Title: Homo sapiens EGFR, Epidermal growth factor receptor (entries 1 to 230 of 923)

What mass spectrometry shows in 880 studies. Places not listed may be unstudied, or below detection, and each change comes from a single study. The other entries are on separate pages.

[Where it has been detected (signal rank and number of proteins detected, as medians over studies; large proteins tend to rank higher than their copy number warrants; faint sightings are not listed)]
NCI-H1568 cells	#34 of 7200 (1 study)
A431/CCKBR cells	#26 of 3500 (1 study)
MDA-MB-468 cells	#42 of 6200 (4 studies, 25 to 1600)
A431 cells	#48 of 6200 (4 studies, 40 to 490)
KYSE-270 cells	#62 of 8300 (1 study)
SQ20B cells	#40 of 3200 (1 study)
HCC827 cells	#92 of 4500 (2 studies, 77 to 110)
N/TERT-1 keratinocytes	#190 of 6900 (1 study)
SW1710 cells	#120 of 2500 (1 study)
VM-Cub-1 cells	#120 of 2400 (1 study)
high-grade glioma	#150 of 2300 (1 study)
SCC61 cells	#180 of 3300 (1 study)
SU.86.86 cells	#300 of 7900 (1 study)
SNU-C5 cells (Homo sapiens with Escherichia coli)	#340 of 9100 (1 study)
HBLAK cells	#180 of 2400 (1 study)
urothelial cells	#310 of 7500 (1 study)
urothelial cells (Homo sapiens with BK polyomavirus)	#330 of 7500 (1 study)
SNU-C5 cells	#340 of 8000 (1 study)
SNU-423 cells	#320 of 6600 (1 study)
placental villi (Homo sapiens with Zika virus)	#220 of 3200 (1 study)
HaCaT cells (Homo sapiens with Human alphaherpesvirus 1)	#300 of 5800 (1 study)
HBEC3-KT cells	#270 of 4600 (1 study)
placental villi	#220 of 3200 (1 study)
bladder cancer cell lines	#280 of 4900 (1 study)
A-498 cells	#370 of 7400 (1 study)
AsPC-1 cells	#280 of 4000 (3 studies, 190 to 660)
A549-hACE2 cells (Homo sapiens with Severe acute respiratory syndrome coronavirus 2)	#370 of 6700 (1 study)
A549-hACE2 cells	#390 of 6700 (1 study)
proximal tubular epithelial cells	#380 of 6400 (1 study)
SCC13 cells	#310 of 4400 (1 study)
QH cells	#290 of 3500 (1 study)
BxPC-3 cells	#300 of 3300 (3 studies, 300 to 570)
A549 cells (Homo sapiens with Simian adenovirus Y25 with Severe acute respiratory syndrome coronavirus 2)	#430 of 6400 (1 study)
Patu-T cells	#290 of 2800 (1 study)
placenta barrier model	#460 of 7000 (1 study)
A549 cells (Homo sapiens with Human adenovirus C serotype 5)	#420 of 5600 (1 study)
RMG-1 cells	#280 of 2500 (1 study)
22Rv1 cells	#410 of 5200 (5 studies, 280 to 3600)
LM2 cells	#490 of 7400 (1 study)
differentiated neural progenitor cells	#440 of 5900 (1 study)
HUVEC-CS cells	#440 of 5900 (1 study)
1BR3-hTERT cells	#490 of 7400 (1 study)
H226 cells	#330 of 3100 (1 study)
HPDE cells	#300 of 2500 (1 study)
NCI-H292 cells	#270 of 2000 (1 study)
GAMG cells	#520 of 7000 (2 studies, 390 to 640)
HCCLM3 cells	#480 of 5800 (1 study)
ARPE-19 cells	#530 of 6600 (2 studies, 290 to 770)
glioblastoma cells	#520 of 6400 (5 studies, 75 to 2600)
Hep3B2.1-7 cells	#540 of 6600 (1 study)
BPH1 cells	#270 of 1600 (1 study)
MRC-5 cells (Homo sapiens with Simian adenovirus Y25 with Severe acute respiratory syndrome coronavirus 2)	#520 of 5900 (1 study)
BT-20 cells	#540 of 6000 (2 studies, 140 to 940)
OECM-1 cells	#580 of 6700 (1 study)
1321N1 cells	#770 of 11000 (1 study)
mesangial cells	#610 of 6800 (1 study)
JSQ-3 cells	#420 of 3300 (1 study)
N/TERT keratinocytes	#510 of 4700 (1 study)
SW48 cells	#440 of 3400 (1 study)
bronchial epithelial cells (Homo sapiens with Severe acute respiratory syndrome-related coronavirus)	#570 of 5400 (1 study)
H292 cells	#320 of 1700 (1 study)
epidermal keratinocytes	#470 of 3400 (2 studies, 150 to 790)
SCC-25 cells	#470 of 3300 (1 study)
HK-2 cells (Homo sapiens with Severe acute respiratory syndrome coronavirus 2)	#550 of 4300 (1 study)
epidermis	#420 of 2400 (2 studies, 260 to 590)
cancer cell lines	#720 of 6600 (1 study)
LGG275 astrocytoma cells	#650 of 5300 (1 study)
glioblastoma tumor	#510 of 3100 (1 study)
LM3 cells	#670 of 5300 (1 study)
cultured breast cell line	#770 of 6900 (1 study)
foreskin fibroblasts	#670 of 5100 (2 studies, 220 to 1100)
hepatocyte-like cells	#540 of 3300 (1 study)
kidney tubular epithelial cells	#930 of 9200 (1 study)
hTERT RPE-1 cells	#820 of 7100 (3 studies, 470 to 1900)
Huh7 cells	#800 of 6900 (13 studies, middle half 480 to 1400)
meibomian gland carcinoma cells	#590 of 3800 (1 study)
BJ-5ta cells	#780 of 6400 (1 study)
HaCaT cells	#470 of 2300 (10 studies, middle half 330 to 820)
bronchial epithelial cells (Homo sapiens with Severe acute respiratory syndrome coronavirus 2)	#720 of 5400 (1 study)
skin tumor	#800 of 6500 (1 study)
HPAF-II cells	#520 of 2700 (3 studies, 350 to 550)
OVCAR-8 cells	#780 of 6000 (3 studies, 600 to 1500)
U251 cells	#740 of 5400 (3 studies, 710 to 1600)
A549 cells (Homo sapiens with Influenza B virus)	#740 of 5300 (1 study)
SW1990 cells	#850 of 7000 (1 study)
SUIT-2 cells	#510 of 2500 (1 study)
gastric cancer cell lines	#900 of 7500 (1 study)
OKF6/TERT1 cells	#670 of 4100 (1 study)
ovarian clear cell carcinoma cells	#810 of 6100 (1 study)
bone marrow stromal stem cells	#630 of 3700 (1 study)
HFFF-TERT fibroblasts (Homo sapiens with Vaccinia virus)	#870 of 6900 (2 studies, 820 to 920)
glioma stem cells	#880 of 7000 (3 studies, 670 to 1500)
Capan-2 cells	#660 of 3700 (2 studies, 590 to 720)
143B cells	#730 of 4500 (1 study)
giant cell tumor of bone cells	#920 of 7000 (1 study)
osteoblasts	#940 of 7100 (1 study)
PEO1 cells	#880 of 6300 (1 study)
RERF-LC-KJ cells	#640 of 3300 (1 study)
DU145 cells	#890 of 6200 (2 studies, 820 to 970)
MDA-MB-231 cells	#740 of 4100 (36 studies, middle half 530 to 1100)
bronchial epithelial cells	#700 of 3700 (3 studies, 440 to 2200)
SK-HEP-1 cells	#700 of 3600 (1 study)
HFFF-TERT fibroblasts	#960 of 6900 (2 studies, 910 to 1000)
pancreatic cancer cell lines	#690 of 3500 (1 study)
A549 cells (Homo sapiens with Influenza A virus)	#980 of 7100 (4 studies, 430 to 1400)
Tig120 fibroblasts	#700 of 3500 (1 study)
HFE145 cells	#580 of 2400 (1 study)
A549 cells	#950 of 6200 (29 studies, middle half 600 to 1300)
trophectoderm stem cells	#660 of 3000 (1 study)
pancreatic ductal adenocarcinoma cells	#470 of 1400 (1 study)
A1847 cells	#820 of 4400 (1 study)
CuFi-5 cells	#750 of 3700 (1 study)
Panc-1 cells	#960 of 5900 (7 studies, 240 to 1800)
A549 cells (Homo sapiens with Severe acute respiratory syndrome coronavirus 2)	#800 of 4100 (4 studies, 400 to 1100)
tumor pericytes	#940 of 5600 (1 study)
A549-ACE2 cells (Homo sapiens with Severe acute respiratory syndrome-related coronavirus)	#950 of 5700 (1 study)
synovial membrane	#1100 of 7000 (1 study)
JHOC-5 cells	#1000 of 6900 (2 studies, 1000 to 1100)
H4 cells	#900 of 5100 (1 study)
OVCAR-3 cells	#1100 of 7300 (3 studies, 940 to 2400)
cervical squamous cell carcinoma cells	#1000 of 6300 (1 study)
HSC-6 cells	#730 of 3200 (1 study)
BLM cells	#1100 of 7700 (1 study)
RCC4 cells	#1000 of 6300 (1 study)
ACH-3P cells	#660 of 2600 (1 study)
A549-ACE2 cells (Homo sapiens with Severe acute respiratory syndrome coronavirus 2)	#980 of 5700 (3 studies, 980 to 2900)
fibroblasts (Homo sapiens with Human betaherpesvirus 5)	#1100 of 6900 (1 study)
esophageal epithelium	#660 of 2500 (1 study)
HGEK-16 gingival keratinocytes (Homo sapiens with Aggregatibacter aphrophilus with Aggregatibacter actinomycetemcomitans)	#760 of 3300 (1 study)
TIG-3 cells	#1100 of 6700 (1 study)
HGEK-16 gingival keratinocytes	#740 of 3100 (1 study)
PNT1A cells	#970 of 5300 (1 study)
SKOV3-IP1 cells	#1100 of 6300 (1 study)
prostate cancer organoids	#1100 of 7100 (1 study)
HFF cells infected with parasites (Toxoplasma gondii with Homo sapiens)	#860 of 4000 (1 study)
AC16 cells (Homo sapiens with Severe acute respiratory syndrome coronavirus 2)	#890 of 4400 (1 study)
iris	#720 of 2800 (1 study)
HPAC cells	#680 of 2400 (1 study)
pancreatic cancer cells	#1100 of 6300 (3 studies, 570 to 1700)
craniopharyngioma	#830 of 3600 (1 study)
ABC-1 cells	#800 of 3300 (1 study)
OE33 cells	#940 of 4600 (2 studies, 290 to 1600)
LS180 cells	#1500 of 11000 (1 study)
SCaBER cells	#1000 of 5400 (1 study)
SNU-387 cells	#1100 of 6300 (2 studies, 150 to 2100)
fibroblasts (Homo sapiens with Murine respirovirus)	#1200 of 7300 (1 study)
Huh7 cells (Homo sapiens with SARS coronavirus)	#1200 of 6500 (1 study)
Caki-1 cells	#670 of 2200 (1 study)
SF188 cells	#760 of 2800 (1 study)
fibroblasts	#1200 of 6800 (5 studies, 470 to 2300)
UMRC-2 cells	#710 of 2400 (1 study)
PL45 cells	#730 of 2500 (1 study)
MRC-5 cells	#1000 of 4700 (2 studies, 520 to 1500)
HGEK-16 gingival keratinocytes (Homo sapiens with Aggregatibacter actinomycetemcomitans)	#840 of 3300 (1 study)
blood plasma	#400 of 750 (2 studies, 260 to 540)
786-O cells	#600 of 1600 (1 study)
LX-2 cells	#1300 of 7300 (2 studies, 1000 to 1500)
HGEK-16 gingival keratinocytes (Homo sapiens with Aggregatibacter aphrophilus)	#860 of 3300 (1 study)
intracellular in epithelial cells (Pseudomonas aeruginosa with Homo sapiens)	#980 of 4200 (1 study)
BT-549 cells	#1200 of 5900 (4 studies, 640 to 2800)
U-87 MG cells	#1100 of 5200 (4 studies, 540 to 1400)
SiHa cells (Homo sapiens with Human papillomavirus type 16)	#950 of 3900 (1 study)
A549-ACE2 cells	#1100 of 5700 (3 studies, 990 to 3100)
HT-1080 cells	#1100 of 5000 (5 studies, 660 to 2100)
HFFF-TERT fibroblasts (Homo sapiens with human cytomegalovirus)	#1200 of 5800 (1 study)
MFM223 and MDA-MB-231 cells	#1300 of 6900 (1 study)
breast cell lines	#750 of 2300 (1 study)
brain	#1100 of 5100 (3 studies, 510 to 1700)
HFF-1 cells	#1100 of 4700 (4 studies, 1000 to 1500)
EBC-1 cells	#1100 of 5000 (2 studies, 760 to 1500)
organotypic epidermis	#1300 of 6700 (1 study)
valve interstitial cells	#1400 of 7600 (1 study)
LNCaP AI cells	#1300 of 6700 (1 study)
Ewing sarcoma cells	#1400 of 7300 (1 study)
triple-negative breast cancer cells	#760 of 2300 (1 study)
GSC456 glioblastoma stem cells	#1300 of 7000 (1 study)
WI-38 cells	#810 of 2500 (1 study)
SK-N-SH cells (Homo sapiens with Severe acute respiratory syndrome coronavirus 2)	#1100 of 4600 (1 study)
NCH82 cells	#820 of 2600 (1 study)
Hs 578T cells	#1200 of 5600 (2 studies, 580 to 1900)
Huh7 cells (Homo sapiens with Severe acute respiratory syndrome coronavirus 2)	#1200 of 5900 (2 studies, 940 to 1600)
low-grade serous ovarian carcinoma cell lines	#1200 of 5500 (1 study)
BE(2)-C cells	#1400 of 7400 (1 study)
NCI-H23 cells	#1200 of 5400 (2 studies, 860 to 1600)
NLF cells	#1000 of 3600 (1 study)
midbrain organoids	#1300 of 6300 (1 study)
LPS141 cells	#1400 of 6600 (1 study)
H441 cells	#1500 of 7600 (3 studies, 1100 to 2100)
WPMY-1 cells	#940 of 3100 (1 study)
prostate tumor orthograft (Homo sapiens with Mus musculus)	#930 of 3000 (1 study)
low-grade serous ovarian cancer cells	#1000 of 3400 (1 study)
MKN45 cells	#870 of 2400 (1 study)
pancreatic stellate cells	#1100 of 4200 (1 study)
Huh7 cells (Homo sapiens with MERS coronavirus)	#1500 of 6900 (1 study)
DAOY cells	#1400 of 5900 (2 studies, 900 to 1800)
mesenchymal stem cells	#1300 of 4800 (4 studies, 730 to 1900)
meningioma	#730 of 1600 (2 studies, 510 to 940)
PSN1 cells	#1700 of 8900 (1 study)
dermal fibroblasts	#1300 of 5300 (10 studies, middle half 1000 to 1900)
pericytes (Homo sapiens with Severe acute respiratory syndrome coronavirus 2)	#1500 of 6500 (1 study)
hepatic stellate cells	#1500 of 6400 (1 study)
keratinocytes	#1200 of 4000 (5 studies, 890 to 1300)
HPNE cells	#1300 of 4900 (1 study)
NB1 cells	#1700 of 8300 (2 studies, 750 to 2600)
Calu-3 cells (Homo sapiens with Severe acute respiratory syndrome coronavirus 2)	#1600 of 7400 (4 studies, 1000 to 2800)
MCF10A cells	#1500 of 6800 (6 studies, 710 to 3000)
pericytes (Homo sapiens with Human immunodeficiency virus 1 with Severe acute respiratory syndrome coronavirus 2)	#1500 of 6500 (1 study)
RH36 cells	#1200 of 4300 (1 study)
pericytes	#1500 of 6500 (1 study)
BJ fibroblasts	#940 of 2500 (1 study)
olfactory neuroepithelial cells	#1000 of 2900 (1 study)
endometrial stromal cells	#670 of 1300 (1 study)
MIA PaCa-2 cells	#1500 of 5600 (8 studies, middle half 880 to 1900)
HFFF2 cells	#1600 of 6700 (1 study)
SUIT-2.028 cells	#810 of 1700 (1 study)
HFF-1 cells (Homo sapiens with Human betaherpesvirus 5)	#1400 of 5100 (1 study)
dental pulp stem cells	#1300 of 4400 (1 study)
skin fibroblasts	#1200 of 4100 (9 studies, middle half 750 to 1700)
Huh7 cells (Homo sapiens with Dengue virus)	#840 of 1800 (1 study)
chorionic villi	#660 of 1100 (2 studies, 400 to 930)
mural thrombus	#820 of 1700 (1 study)
IMR-90 cells	#1700 of 7500 (1 study)
liver spheroids	#1500 of 5900 (1 study)
adipocytes	#1200 of 3700 (2 studies, 940 to 1500)
EGI-1 cells	#1500 of 5800 (1 study)
bone marrow mesenchymal stem cells	#1500 of 5500 (2 studies, 1300 to 1700)
HFF-1 cells (Homo sapiens with Monkeypox virus)	#1100 of 3000 (1 study)
iPSC-derived cardioids	#1400 of 4600 (1 study)
metastatic pancreatic ductal adenocarcinoma tumor	#1700 of 7000 (1 study)
GP2d cells	#1600 of 6200 (1 study)